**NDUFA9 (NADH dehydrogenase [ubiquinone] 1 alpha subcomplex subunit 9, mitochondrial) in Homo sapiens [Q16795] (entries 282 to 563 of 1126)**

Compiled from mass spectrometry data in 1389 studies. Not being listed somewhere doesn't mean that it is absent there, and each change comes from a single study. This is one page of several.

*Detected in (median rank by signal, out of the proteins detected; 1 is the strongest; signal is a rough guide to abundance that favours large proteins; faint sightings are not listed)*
  HAP1 cells: rank 1300 of 7000 (12 studies, middle half 1100 to 1800)
  SU.86.86 cells: rank 1400 of 7900 (1 study)
  RPMI-8226 cells: rank 1200 of 6200 (2 studies, 900 to 1600)
  pelvis: rank 1200 of 5400 (1 study)
  kidney tubular epithelial cells: rank 1500 of 9200 (1 study)
  memory T cells: rank 1200 of 5500 (1 study)
  U2OS cells: rank 1100 of 4800 (20 studies, middle half 920 to 1500)
  bone marrow: rank 980 of 3800 (2 studies, 650 to 1300)
  JHOC-5 cells: rank 1300 of 6900 (2 studies, 1100 to 1500)
  iPSC-derived microglia: rank 1100 of 4800 (4 studies, 940 to 1500)
  SeAx cells: rank 940 of 3500 (1 study)
  microglia: rank 1400 of 7200 (1 study)
  HL-60 cells: rank 1100 of 4600 (6 studies, 850 to 1200)
  mitral valve: rank 880 of 3000 (1 study)
  C-28/I2 cells: rank 1000 of 3800 (1 study)
  ileum: rank 960 of 3500 (1 study)
  endothelial cells: rank 1100 of 4300 (1 study)
  SCC-25 cells: rank 930 of 3300 (1 study)
  colorectal adenoma: rank 1200 of 5200 (2 studies, 1100 to 1200)
  duodenum: rank 600 of 1300 (2 studies, 530 to 660)
  peripheral blood mononuclear cells: rank 1300 of 6100 (4 studies, 580 to 1600)
  induced hepatocytes: rank 1300 of 5900 (1 study)
  HT-29 cells: rank 1400 of 7100 (6 studies, 440 to 3400)
  GSC456 glioblastoma stem cells: rank 1400 of 7000 (1 study)
  SK-MEL-28 cells: rank 1400 of 7000 (2 studies, 1100 to 1700)
  GAMG cells: rank 1400 of 7000 (2 studies, 1000 to 1700)
  SW1710 cells: rank 830 of 2500 (1 study)
  fibroblasts (Homo sapiens with Human betaherpesvirus 5): rank 1400 of 6900 (1 study)
  SNU-423 cells: rank 1300 of 6600 (1 study)
  lentoid bodies: rank 1500 of 8700 (1 study)
  WM239A cells: rank 1400 of 7200 (1 study)
  iPSC-derived macrophages: rank 1100 of 4500 (4 studies, 970 to 1700)
  oral squamous cell carcinoma: rank 1100 of 4600 (1 study)
  WI-38 cells: rank 830 of 2500 (1 study)
  regulatory T cells: rank 920 of 3100 (1 study)
  urinary bladder: rank 1100 of 4600 (1 study)
  ReN-derived astrocytes: rank 800 of 2300 (1 study)
  limbal epithelial stem cells: rank 1100 of 4100 (1 study)
  RD cells: rank 1500 of 7700 (2 studies, 1200 to 1800)
  rectal cancer: rank 1100 of 4000 (1 study)
  SNU-387 cells: rank 1300 of 6300 (2 studies, 870 to 1800)
  SK-N-BE(2) cells (Homo sapiens with Human alphaherpesvirus 3): rank 1300 of 5600 (1 study)
  CD3+ T cells: rank 940 of 3100 (1 study)
  ovarian tumor: rank 1500 of 7300 (3 studies, 1200 to 1800)
  ABC-1 cells: rank 980 of 3300 (1 study)
  H1299 cells: rank 1400 of 7300 (3 studies, 650 to 1600)
  colorectal tumor: rank 1100 of 4000 (5 studies, 850 to 3300)
  blastocyst: rank 1300 of 5800 (1 study)
  A375R cells: rank 1300 of 5600 (1 study)
  NB1 cells: rank 1600 of 8300 (2 studies, 1200 to 1900)
  CuFi-5 cells: rank 1000 of 3700 (1 study)
  trophectoderm stem cells: rank 930 of 3000 (1 study)
  cerebral organoids: rank 1300 of 6100 (6 studies, 670 to 3400)
  conventional CD4+ T cells: rank 930 of 3000 (1 study)
  3D bone model: rank 990 of 3300 (1 study)
  Tig120 fibroblasts: rank 1000 of 3500 (1 study)
  MRC-5 cells (Homo sapiens with Simian adenovirus Y25 with Severe acute respiratory syndrome coronavirus 2): rank 1300 of 5900 (1 study)
  tubulointerstitium: rank 620 of 1300 (1 study)
  olfactory neuroepithelial cells: rank 930 of 2900 (1 study)
  OMM2.3 cells: rank 990 of 3300 (1 study)
  T-ALL cells: rank 1500 of 7500 (1 study)
  dermal lymphatic endothelial cells: rank 1200 of 4600 (1 study)
  glioblastoma stem cells: rank 930 of 2900 (2 studies, 620 to 1200)
  Huh7 cells (Homo sapiens with MERS coronavirus): rank 1400 of 6900 (1 study)
  RERF-LC-KJ cells: rank 990 of 3300 (1 study)
  MOLM-13 cells: rank 1200 of 4800 (4 studies, 670 to 1500)
  brain microvascular endothelial cells: rank 1200 of 4900 (5 studies, 900 to 2400)
  EOL-1 cells: rank 1300 of 5900 (1 study)
  MV4-11 cells: rank 1400 of 6300 (6 studies, 1000 to 1600)
  Caco-2 cells: rank 1200 of 4900 (6 studies, 720 to 3000)
  iPSC-derived astrocytes: rank 1400 of 6800 (4 studies, 900 to 2300)
  Ramos cells: rank 1200 of 4500 (5 studies, 950 to 1800)
  monocyte-derived macrophages: rank 1200 of 4300 (9 studies, middle half 1000 to 1700)
  coronary artery endothelial cells: rank 1200 of 4700 (3 studies, 880 to 3100)
  OCI-Ly1 cells: rank 1600 of 7900 (1 study)
  OVSAHO cells: rank 1200 of 5000 (1 study)
  retinal pigment epithelium: rank 1500 of 7100 (1 study)
  iPSC-derived retinal pigment epithelium: rank 1500 of 7600 (1 study)
  GP2d cells: rank 1400 of 6200 (1 study)
  OECM-1 cells: rank 1500 of 6700 (1 study)
  SCaBER cells: rank 1300 of 5400 (1 study)
  differentiated neurons: rank 1000 of 3200 (1 study)
  left atrial appendage: rank 830 of 2200 (1 study)
  HEK293 cells: rank 1400 of 6000 (45 studies, middle half 1100 to 1600)
  intervertebral disc (Homo sapiens with Mycobacterium tuberculosis): rank 670 of 1400 (1 study)
  pancreatic ductal adenocarcinoma xenograft (Homo sapiens with Mus musculus): rank 950 of 2800 (1 study)
  ileal surface epithelium: rank 580 of 1100 (1 study)
  NUGC cells: rank 850 of 2200 (1 study)
  epidermal keratinocytes: rank 1000 of 3400 (2 studies, 930 to 1200)
  meningioma: rank 720 of 1600 (2 studies, 380 to 1100)
  HepaRG cells: rank 850 of 2200 (3 studies, 840 to 960)
  ARPE-19 cells: rank 1500 of 6600 (2 studies, 1300 to 1600)
  meninges: rank 950 of 2800 (2 studies, 440 to 1500)
  AsPC-1 cells: rank 1500 of 6700 (1 study)
  A1847 cells: rank 1200 of 4400 (1 study)
  Huh7 cells: rank 1600 of 7300 (10 studies, middle half 1100 to 2000)
  skin: rank 1100 of 3600 (8 studies, middle half 950 to 1400)
  glioblastoma cells: rank 1100 of 3600 (7 studies, 640 to 2300)
  glioblastoma tumor: rank 1000 of 3100 (1 study)
  A549 cells (Homo sapiens with Severe acute respiratory syndrome coronavirus 2): rank 1200 of 4100 (4 studies, 1100 to 1400)
  skull bone marrow: rank 1200 of 4300 (1 study)
  AML cells: rank 1400 of 6000 (3 studies, 1200 to 2600)
  CD8+ CAR-T cells: rank 1500 of 6400 (1 study)
  breast: rank 1200 of 4200 (4 studies, 1000 to 1500)
  Ishikawa cells: rank 1300 of 5400 (2 studies, 660 to 2000)
  HEL cells: rank 1400 of 5500 (1 study)
  amniotic fluid cells: rank 960 of 2700 (1 study)
  A375 cells: rank 1400 of 5800 (13 studies, middle half 1000 to 1700)
  UPMD2 cells: rank 1000 of 3200 (1 study)
  germinal vesicle oocytes: rank 1400 of 6000 (1 study)
  MDA-MB-468 cells: rank 1400 of 5600 (5 studies, 1000 to 1800)
  pancreatic tumor: rank 1600 of 7600 (3 studies, 740 to 4600)
  cytotrophoblast progenitor cells: rank 1000 of 2900 (1 study)
  myospheres: rank 920 of 2500 (1 study)
  PC-3 cells: rank 1400 of 5800 (10 studies, middle half 770 to 1800)
  decidua: rank 810 of 1900 (1 study)
  bronchial epithelial cells (Homo sapiens with Severe acute respiratory syndrome-related coronavirus): rank 1400 of 5400 (1 study)
  LM3 cells: rank 1400 of 5300 (1 study)
  appendix: rank 840 of 2000 (1 study)
  NCI-H292 cells: rank 840 of 2000 (1 study)
  bronchial epithelial cells (Homo sapiens with Severe acute respiratory syndrome coronavirus 2): rank 1400 of 5400 (1 study)
  mammary xenograft tumor (Homo sapiens with Mus musculus): rank 1700 of 8100 (1 study)
  triple-negative breast cancer cells: rank 900 of 2300 (1 study)
  SIG-M5 cells: rank 1400 of 5800 (1 study)
  AC16 cells: rank 1500 of 6500 (2 studies, 910 to 2100)
  MKL-1 cells (Homo sapiens with Merkel cell polyomavirus): rank 1200 of 3900 (1 study)
  EA.hy926 cells: rank 1700 of 7900 (2 studies, 1600 to 1800)
  SK-N-BE(2)-C cells: rank 1300 of 4700 (1 study)
  semen: rank 800 of 1800 (1 study)
  COR-L24 cells: rank 1700 of 8500 (1 study)
  SKOV3-IP1 cells: rank 1500 of 6300 (1 study)
  SK-N-BE(2) cells: rank 1500 of 6600 (2 studies, 1200 to 1900)
  umbilical vein endothelial cells: rank 1400 of 5600 (4 studies, 1200 to 1700)
  hTERT RPE-1 cells: rank 1600 of 7100 (3 studies, 1400 to 2100)
  uterosacral ligament: rank 560 of 870 (1 study)
  cardiac fibroblasts: rank 1100 of 3200 (2 studies)
  LX-2 cells: rank 1600 of 7300 (2 studies, 1100 to 2200)
  SW620 cells: rank 1500 of 6500 (5 studies, 800 to 2000)
  A431/CCKBR cells: rank 1100 of 3500 (1 study)
  urothelial cells: rank 1700 of 7500 (1 study)
  KGN cells: rank 1200 of 4100 (3 studies, 1100 to 1700)
  vertebra: rank 1500 of 5700 (1 study)
  ovarian carcinoma: rank 1300 of 4400 (1 study)
  placenta barrier model: rank 1600 of 7000 (1 study)
  UM-UC-3 cells: rank 1200 of 4100 (2 studies, 1200 to 1300)
  bone marrow mesenchymal stem cells: rank 1200 of 4000 (3 studies, 1200 to 1300)
  MOLT-4 cells: rank 1400 of 5600 (2 studies, 1100 to 1800)
  HSMM-C3 cells: rank 1200 of 4100 (1 study)
  granulosa cells: rank 1200 of 4000 (4 studies, 920 to 1300)
  urothelial cells (Homo sapiens with BK polyomavirus): rank 1700 of 7500 (1 study)
  skin organoid epidermis: rank 1600 of 7100 (1 study)
  Caco-2 cells (Homo sapiens with Severe acute respiratory syndrome coronavirus 2): rank 1400 of 5100 (4 studies, 1100 to 1600)
  dermal fibroblasts: rank 1500 of 5700 (9 studies, middle half 1200 to 1900)
  UT-7 cells: rank 1500 of 5900 (1 study)
  PLB-985 cells: rank 1500 of 5900 (1 study)
  trophectoderm-like cells: rank 1800 of 8600 (1 study)
  pancreatic duct-like organoids: rank 1400 of 5200 (2 studies, 1100 to 1700)
  HCCLM3 cells: rank 1500 of 5800 (1 study)
  air-liquid interface bronchial epithelial cultures (Homo sapiens with Rhinovirus C): rank 860 of 1900 (1 study)
  pericytes (Homo sapiens with Severe acute respiratory syndrome coronavirus 2): rank 1600 of 6500 (1 study)
  colon submucosa/wall: rank 1100 of 3000 (1 study)
  synovial fibroblasts: rank 1500 of 6000 (1 study)
  SGBS preadipocytes: rank 1000 of 2600 (1 study)
  NB4 cells: rank 1400 of 4900 (2 studies, 1100 to 1600)
  head and neck squamous cell carcinoma tumor: rank 1900 of 9200 (1 study)
  lung tumor: rank 1400 of 4700 (5 studies, 1000 to 2500)
  HEK293T cells: rank 1500 of 5400 (41 studies, middle half 1100 to 1700)
  pericytes (Homo sapiens with Human immunodeficiency virus 1 with Severe acute respiratory syndrome coronavirus 2): rank 1600 of 6500 (1 study)
  SK-MEL-2 cells: rank 1600 of 6600 (1 study)
  BJ-5ta cells: rank 1600 of 6400 (1 study)
  low-grade serous ovarian carcinoma cell lines: rank 1500 of 5500 (1 study)
  bone marrow mesenchymal stromal cells: rank 1400 of 4800 (2 studies, 1300 to 1400)
  macrophages: rank 1200 of 3600 (2 studies, 530 to 1900)
  B-ALL cells: rank 850 of 1800 (1 study)
  iPSC-derived cardiomyocyte differentiation culture: rank 1300 of 4400 (1 study)
  THP-1 cells (Homo sapiens with Semliki Forest virus): rank 1400 of 4900 (1 study)
  tumor pericytes: rank 1500 of 5600 (1 study)
  thyroid: rank 940 of 2200 (1 study)
  MIA PaCa-2 cells: rank 1500 of 5200 (11 studies, middle half 1000 to 1800)
  OCI-AML5 cells: rank 1500 of 5900 (1 study)
  myotubes: rank 1200 of 3700 (2 studies, 580 to 1900)
  UMRC-2 cells: rank 990 of 2400 (1 study)
  CaOV3 cells: rank 1400 of 5000 (1 study)
  melanoma: rank 1600 of 6100 (2 studies, 1300 to 1900)
  OVCAR-8 cells: rank 1600 of 6300 (2 studies, 780 to 2500)
  HUVEC-CS cells: rank 1600 of 5900 (1 study)
  BT-474 cells: rank 1500 of 5600 (3 studies, 1000 to 3100)
  MCF-7 cells: rank 1400 of 4600 (30 studies, middle half 1000 to 1900)
  stem cell-derived cerebral organoids: rank 1500 of 5600 (1 study)
  NT2 cells: rank 1600 of 6100 (2 studies, 1300 to 1900)
  2102Ep cells: rank 1200 of 3200 (1 study)
  bronchial epithelial cells: rank 1400 of 4600 (2 studies)
  Huh1 cells: rank 1600 of 5900 (2 studies)
  2-cell embryo: rank 1600 of 6100 (1 study)
  KG-1 cells: rank 1600 of 6000 (1 study)
  EBC-1 cells: rank 1700 of 7100 (1 study)
  ES-2 cells: rank 1400 of 4800 (1 study)
  HaCaT cells: rank 1300 of 3900 (7 studies, 570 to 2500)
  hTERT-BJ-5ta fibroblasts: rank 1000 of 2300 (1 study)
  brain organoids (Homo sapiens with Oropouche virus): rank 1500 of 5200 (1 study)
  MNT-1 cells: rank 1600 of 5800 (2 studies, 1400 to 1800)
  U1 cells (Homo sapiens with Human immunodeficiency virus 1): rank 1700 of 6400 (1 study)
  HEL92.1.7 cells: rank 1600 of 5800 (1 study)
  mature monocyte-derived dendritic cells (Homo sapiens with human herpesvirus 1): rank 1300 of 3800 (1 study)
  skull: rank 1400 of 4200 (2 studies, 1300 to 1400)
  HCT116 cells: rank 1500 of 5300 (33 studies, middle half 1200 to 1700)
  SD-1 cells: rank 1600 of 5700 (1 study)
  ERα-CALUX cells: rank 1400 of 4700 (1 study)
  renal proximal tubular epithelial cells: rank 1800 of 7500 (1 study)
  RH36 cells: rank 1400 of 4300 (1 study)
  umbilical cord blood: rank 980 of 2200 (1 study)
  pancreatic tumor epithelium: rank 1200 of 3200 (1 study)
  K562 cells: rank 1700 of 6200 (20 studies, middle half 1000 to 1900)
  terminal ileum: rank 820 of 1500 (1 study)
  NCI-H1975 cells: rank 1600 of 5500 (2 studies, 1000 to 2100)
  IMR-90 cells: rank 1800 of 7500 (1 study)
  skin fibroblasts: rank 1400 of 4300 (8 studies, middle half 1000 to 2000)
  SH-SY5Y cells: rank 1800 of 7300 (14 studies, middle half 1500 to 2600)
  JJN-3 cells: rank 2000 of 8400 (1 study)
  THP-1 cells: rank 1500 of 4800 (16 studies, middle half 1200 to 1700)
  Panc 10.05 cells: rank 1600 of 5500 (1 study)
  pluripotent stem cells: rank 1600 of 5600 (1 study)
  BLM cells: rank 1900 of 7700 (1 study)
  platelets: rank 1200 of 3300 (6 studies, 730 to 1600)
  92-1 cells: rank 1200 of 2900 (1 study)
  T47D cells: rank 1400 of 4300 (8 studies, middle half 1300 to 1700)
  RS4;11 cells: rank 1600 of 5800 (1 study)
  kidney organoids: rank 1400 of 4200 (1 study)
  1321N1 cells: rank 2300 of 11000 (1 study)
  SW480 cells: rank 1800 of 6700 (8 studies, middle half 1600 to 1900)
  keratinocytes: rank 1400 of 4100 (6 studies, 820 to 1900)
  H460 cells: rank 1500 of 4800 (2 studies, 1200 to 1800)
  distal colon: rank 860 of 1600 (1 study)
  HFF-1 cells: rank 1500 of 4700 (4 studies, 940 to 1800)
  articular chondrocytes: rank 1900 of 7200 (1 study)
  low-density neutrophils: rank 1200 of 3200 (1 study)
  SK-OV-3 cells: rank 1500 of 4800 (3 studies, 1300 to 1700)
  iPSC-derived cortical neurons: rank 1600 of 5500 (2 studies, 930 to 2300)
  451Lu cells: rank 1400 of 4000 (1 study)
  embryonic stem cells: rank 1800 of 7100 (6 studies, 1200 to 3800)
  dermis: rank 1100 of 2500 (2 studies, 840 to 1400)
  foreskin fibroblasts: rank 1200 of 3000 (3 studies, 960 to 1200)
  renal proximal tubular epithelial cells (Homo sapiens with BK polyomavirus): rank 1900 of 7500 (1 study)
  iPS cells: rank 1400 of 3800 (4 studies, 980 to 2100)
  T cells: rank 1500 of 4400 (5 studies, 1200 to 1700)
  OCI-AML3 cells: rank 1500 of 4300 (3 studies, 1300 to 1800)
  NCI-H838 cells: rank 1200 of 3100 (1 study)
  UPMM2 cells: rank 1200 of 3000 (1 study)
  skin-derived mast cells: rank 1400 of 4100 (1 study)
  pheochromocytoma cells: rank 1300 of 3600 (1 study)
  imBMEP-A cells: rank 1300 of 3500 (1 study)
  HLE-B3 cells: rank 1500 of 4600 (1 study)
  induced regulatory T cells: rank 1300 of 3500 (1 study)
  H1688 cells: rank 1000 of 2200 (1 study)
  TEX cells: rank 1900 of 6800 (1 study)
  SET-2 cells: rank 1700 of 5900 (1 study)
  OMM2.5 cells: rank 1300 of 3400 (1 study)
  NIH:OVCAR-3 cells: rank 1600 of 4900 (1 study)
  OCI-AML2 cells: rank 1600 of 5200 (2 studies, 1600 to 1700)
  aortic endothelial cells: rank 1800 of 6100 (2 studies, 1400 to 2200)
  H4 neuroglioma cells: rank 1300 of 3500 (1 study)
  cultured breast cell line: rank 1900 of 6900 (1 study)
  embryoid bodies: rank 1900 of 7200 (1 study)
  SF188 cells: rank 1200 of 2800 (1 study)
  Huh7 xenograft tumor (Homo sapiens with Mus musculus): rank 1500 of 4400 (1 study)
  mesenchymal stem cells: rank 1600 of 4800 (4 studies, 760 to 3100)
  C3A cells: rank 1300 of 3400 (1 study)
  HBEC3-KT cells: rank 1600 of 4600 (1 study)
  mature monocyte-derived dendritic cells (Homo sapiens with human herpesvirus 2): rank 1400 of 3800 (1 study)
  CD34+ hematopoietic stem/progenitor cells: rank 1900 of 7000 (1 study)
  ME-1 cells: rank 1700 of 5800 (1 study)
  MKN cells: rank 1100 of 2200 (1 study)
  monocyte-derived mature dendritic cells (Homo sapiens with Human alphaherpesvirus 1): rank 1400 of 3900 (1 study)
  thymus: rank 1300 of 3100 (1 study)
  esophageal epithelium: rank 1200 of 2500 (1 study)
  thyroid gland: rank 1500 of 4100 (2 studies, 1300 to 1700)
  sonicate fluid: rank 1200 of 2700 (1 study)
  HT-1080 cells: rank 1600 of 5000 (5 studies, 1200 to 2100)
  NCH82 cells: rank 1200 of 2600 (1 study)
  pancreatic stellate cells: rank 1500 of 4200 (1 study)
  cortical plate: rank 1200 of 2600 (1 study)
  sperm: rank 1200 of 2600 (9 studies, middle half 1100 to 1400)